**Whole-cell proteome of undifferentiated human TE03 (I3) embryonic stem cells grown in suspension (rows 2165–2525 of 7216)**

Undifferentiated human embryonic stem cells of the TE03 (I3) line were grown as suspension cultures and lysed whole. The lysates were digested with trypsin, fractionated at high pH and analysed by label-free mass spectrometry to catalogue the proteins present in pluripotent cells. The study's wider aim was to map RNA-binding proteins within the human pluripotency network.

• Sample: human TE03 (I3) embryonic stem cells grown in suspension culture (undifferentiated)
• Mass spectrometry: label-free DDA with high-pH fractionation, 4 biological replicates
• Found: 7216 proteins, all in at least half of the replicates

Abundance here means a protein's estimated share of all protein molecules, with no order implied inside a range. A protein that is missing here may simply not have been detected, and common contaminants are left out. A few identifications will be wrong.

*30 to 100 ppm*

• AAMDC
• AARSD1
• ABCF2
• ABHD10
• ACAA1
• ACAD9
• ACO1
• ADK
• ADNP
• AFDN
• AGL
• AGO2
• AP1M1
• AP1M2
• AP1S2
• APPL1
• ARFGAP1
• ARHGEF16
• ARHGEF2
• ARL1
• ARRB1
• ASH2L
• ASRGL1
• ATF7IP
• ATG3
• AUP1
• BAZ1B
• BLVRA
• BNIP1
• BOP1
• BRD4
• BRIX1
• BST2
• BYSL
• C15orf40
• C19orf25
• C1orf122
• C8orf33
• CCDC134
• CCNK
• CD59
• CDH3
• CDK9
• CDS2
• CERS2
• CERS4
• CERT1
• CHMP6
• CIAO1
• CKS2
• CLPTM1
• CMC1
• CNOT1
• CNP
• COA7
• COQ6
• COX20
• CPOX
• CPT2
• CTH
• CTSA
• CUL2
• CWC15
• CYP2S1
• CYP51A1
• DARS2
• DBNL
• DCPS
• DCTD
• DCUN1D1
• DDAH2
• DDX20
• DDX47
• DDX54
• DERA
• DERL1
• DHRS1
• DHRS7
• DHRS7B
• DHTKD1
• DHX36
• DIS3
• DNAAF5
• DNAJC2
• DNAJC7
• DNPH1
• DNTTIP2
• DTD1
• DYNC1LI2
• EDC3
• EDC4
• EIF1AD
• EIF2B4
• EMC1
• EMC3
• EPS15
• ERAL1
• ERLIN1
• EXOSC5
• FADD
• FBLIM1
• FKBP1B
• FLII
• FNTA
• FSTL1
• FTO
• FUNDC2
• GAPVD1
• GCDH
• GEMIN5
• GEMIN6
• GINS4
• GIPC1
• GLRX
• GLYR1
• GMDS
• GMNN
• GNS
• GOLM1
• GOSR1
• GRPEL1
• GSK3B
• GSTT1
• GTF2B
• GTF2F2
• GTF3C3
• GUK1
• HDGFL3
• HEATR1
• HEBP1
• HEXIM1
• HLA-A
• HMGN4
• HSD17B8
• HSDL2
• HSPA14
• HSPBP1
• IFT25
• IK
• ILK
• ILVBL
• INCENP
• IRF3
• ITM2B
• KDM3B
• KIF11
• KIF2C
• KIFBP
• KIFC1
• KPNA1
• KPNA3
• KRR1
• LAMTOR2
• LARP4
• LIG3
• LIMS1
• LSM1
• LSM12
• LYPLAL1
• LZTFL1
• M0QYT0, RRM domain-containing protein
• MAP2K6
• MAPKAPK2
• MARCKS
• MARK2
• MBOAT7
• METTL5
• MFAP1
• MGME1
• MGST3
• MID1IP1
• MKI67
• MMS19
• MOGS
• MPI
• MRFAP1
• MRPL18
• MRPL23
• MRPL40
• MRPL47
• MRPL55
• MRPL58
• MRPS10
• MRPS17
• MRPS26
• MRPS34
• MRPS5
• MRPS9
• MT-ND5
• MTA2
• MTARC1
• MYCBP
• MYO6
• NAA20
• NADK
• NCBP2
• NDUFS7
• NECTIN2
• NELFA
• NFU1
• NHLRC2
• NME3
• NOB1
• NOP16
• NOP9
• NQO1
• NR2C2AP
• NRBP1
• NSF
• NUBP2
• NUP160
• NUP88
• NVL
• OGT
• OLFML3
• OSBP
• OTUD6B
• OXA1L
• PCID2
• PDK3
• PDXK
• PDXP
• PGM3
• PIPOX
• PLBD2
• PLCG1
• PLPBP
• PMPCA
• PNO1
• PNPO
• POLA2
• POLD1
• POLD2
• POLD3
• POLR1E
• POLR2B
• POLR2I
• PPA2
• PPCS
• PPID
• PPP1R2B/PPP1R2
• PPP2R1B
• PPP4R3A
• PPWD1
• PRIM1
• PRKAR1A
• PRKCI
• PRPF3
• PRPS2
• PSMG2
• PTBP3
• PTP4A2
• PTPN1
• PUM1
• PURB
• PUS7
• PWP1
• QNG1
• QRICH1
• QTRT2
• RAB12
• RAB13
• RAB2B
• RAB3GAP1
• RAB4A
• RABAC1
• RAD50
• RBFOX2
• RBM10
• RBM22
• RBM28
• RIF1
• RNF114
• RNF40
• RNMT
• RPF2
• RPP30
• RPS19BP1
• RPS6KA1
• RRP7A
• RRP9
• RTF1
• RYBP
• SAP130
• SCAMP1
• SCYL2
• SDHC
• SEC62
• SELENBP1
• SH3BP1
• SH3GLB1
• SH3GLB2
• SH3PXD2B
• SKA1
• SKA3
• SLC25A4
• SLC29A1
• SMARCE1
• SMPD4
• SNCG
• SNX27
• SNX9
• SPATS2L
• SRPK1
• SRPK2
• SRSF10
• STAG2
• STAM
• STRN3
• STRN4
• STX12
• STX6
• SUCLG2
• SUPT5H
• SUPV3L1
• SYNGR1
• SYPL1
• TACO1
• TAF15
• TBRG4
• TDP2
• TES
• THUMPD3
• TIAL1
• TIGAR
• TJP2
• TMBIM1
• TMEM126A
• TMEM165
• TMEM230
• TMEM43
• TNKS1BP1
• TOX4
• TP53I3
• TRAPPC5
• TSG101
• TTC38
• TUBG1/TUBG2
• TWF1
• TXLNA
• TXLNG
• UBE2H
• UBE3A
• UBR4
• UBXN4
• UCHL5
• UFL1
• USP9X
• VKORC1L1
• VTI1B
• WDR36
• XRCC1
• YIF1A
• ZC3H11A
• ZC3HAV1
• ZCCHC8
• ZFAND6
• ZFPL1
• ZMYM2
• ZNF428
• ZNF483